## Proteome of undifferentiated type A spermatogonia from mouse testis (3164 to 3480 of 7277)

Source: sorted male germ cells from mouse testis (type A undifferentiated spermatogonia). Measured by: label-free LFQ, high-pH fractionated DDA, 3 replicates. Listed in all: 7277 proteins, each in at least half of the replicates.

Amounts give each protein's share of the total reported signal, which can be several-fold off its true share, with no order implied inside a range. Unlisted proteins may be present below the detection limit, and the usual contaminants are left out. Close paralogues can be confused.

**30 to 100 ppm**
- Afg3l1
- Ambra1
- Arl6ip5
- Comt
- Dck
- Ehd2
- Eif4ebp2
- Epb41l5
- Exosc3
- Foxo1
- Fthl17e
- Ggh
- Hsd3b1
- Hsdl2
- Ints12
- Ints14
- Khdrbs3
- Knop1
- Kti12
- Maea
- Maz
- Nek7
- Nopchap1
- Pank4
- Pcid2
- Pelo
- Prpf40b
- Psmc3ip
- Rabggta
- Raf1
- Senp1
- Slc25a12
- Smg9
- Spcs3
- Specc1l
- Tbcd
- Tdrd12
- Tex11
- Tlk2
- Tra2a
- Ubac2
- Ufsp2
- Uri1
- Wiz
- Znf609

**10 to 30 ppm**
- Abat
- Abraxas2
- Acadsb
- Adgb
- Aftph
- Ago2
- Ahdc1
- Amot
- Anpep
- Ap1s1
- Ap3s1
- Aptx
- Arhgef18
- Armc1
- Ascc2
- Ate1
- Atp6v0a1
- Babam2
- Bag4
- Bag5
- Bcas3
- Bcs1l
- Bdh1
- Bles03
- Blm
- Bltp1
- Bnc2
- Bnip1
- Brip1
- Brox
- Brwd1
- Bsg
- Capn1
- Casc3
- Casp3
- Cast
- Ccdc186
- Ccs
- Cdc34
- Cdk5rap2
- Cdk8
- Cep120
- Cfap36
- Chaf1a
- Chchd4
- Chid1
- Chp1
- Ciao2b
- Cnot7
- Cog6
- Coq3
- Crtap
- Cyp51a1
- Cyria
- Ddx11
- Ddx25
- Dgcr8
- Dlgap5
- Dnajb12
- Dnajc16
- Dnajc17
- Dock2
- Efhd1
- Eipr1
- Elmo2
- Enoph1
- Epb41
- Esco2
- Exoc1
- Exoc7
- Fam193a
- Fam193b
- Far1
- Fbxo28
- Fgd6
- Fibp
- Fmnl1
- Fn3krp
- Fra10ac1
- Gabarap/Gabarapl1
- Gamt
- Gbe1
- Gcsh
- Gemin2
- Gfm2
- Gins3
- Gins4
- Gm2a
- Gmeb1
- Gmeb2
- Gnaq
- Golph3
- Gopc
- Gpat4
- Gstz1
- Gtf2h3
- Gtf3c1
- Gtpbp10
- H2-D1/H2-L
- Hacd3
- Hint2
- Hirip3
- Hs1bp3
- Hsbp1
- Hsd17b11
- Hsd3b6/Hsd3b3
- Hspa12a
- Hspb1
- Iba57
- Ints10
- Ints11
- Ints5
- Ints8
- Ipo8
- Iqgap2
- Irf2bp1
- Jmjd1c
- Katnb1
- Kin
- Kmt2a
- Kyat1
- Limd2
- Lnpep
- Lsm1
- Lxn
- Lyrm4
- Man1b1
- Mark3
- Mccc2
- Med15
- Mettl14
- Mfge8
- Mga
- Mgmt
- Mier1
- Mkrn2
- Mon2
- Mrfap1
- Mrpl38
- Mrpl4
- Mrpl46
- Mrps23
- Mrps5
- Msra
- Naa10
- Naxd
- Nck2
- Nedd1
- Nek1
- Npat
- Nptn
- Nsmce1
- Ntan1
- Nudt2
- Nuf2
- Nxt1
- Orc4
- Oscp1
- Ostc
- Paip1
- Pak1
- Pcca
- Pdlim7
- Pex5
- Phactr4
- Pik3c2a
- Pithd1
- Plbd2
- Plod2
- Pmf1
- Pmm1
- Pnpla6
- Polr3f
- Ppox
- Prkaa1
- Prmt9
- Prpf38b
- Ptgr3
- Ptpn13
- Pus7l
- Q3TQI7 (Splicing factor C9orf78 homolog)
- Q5EBG8 (Uncharacterized protein C1orf50 homolog)
- Q91V76 (Ester hydrolase C11orf54 homolog)
- Qtrt2
- Rab8a
- Ranbp17
- Rb1cc1
- Rbm12b2
- Rbm33
- Rbpj
- Rev3l
- Rhebl1
- Rhog
- Ripk3
- Rmdn3
- Rmi1
- Rnf31
- Rngtt
- Rpp38
- Rprd1a
- Rrp15
- S100a4
- Saal1
- Samd4b
- Scamp1
- Sdf4
- Sdhaf2
- Sec61g
- Shroom4
- Sipa1l3
- Smpd2
- Smyd5
- Snap23
- Sorcs2
- Spag9
- Spc25
- Sptlc1
- Srebf2
- Srp19
- Srpk2
- Ssna1
- Stat5b
- Stk38l
- Sycp1
- Tagln
- Tbk1
- Tbl1xr1
- Tdp2
- Tdrd3
- Telo2
- Terf1
- Tiam1
- Timm29
- Timm8a1
- Tmed3
- Tmem11
- Tmem258
- Tpmt
- Trank1
- Trim32
- Trmt10c
- Ttc1
- Txlng
- Ube2c
- Ube2s
- Ube4a
- Ufc1
- Ugdh
- Unc119
- Uqcr10
- Usp40
- Vav2
- Vps39
- Vps45
- Vrk3
- Wdr4
- Wdr47
- Wdr55
- Wdr89
- Wdr90
- Xlr3b/Xlr3c
- Yars2
- Yes1
- Yrdc
- Zbtb8os
- Zdhhc13
- Zfyve26
- Zgpat
- Zmym4
- Znf518a
- Znf598
- Znf687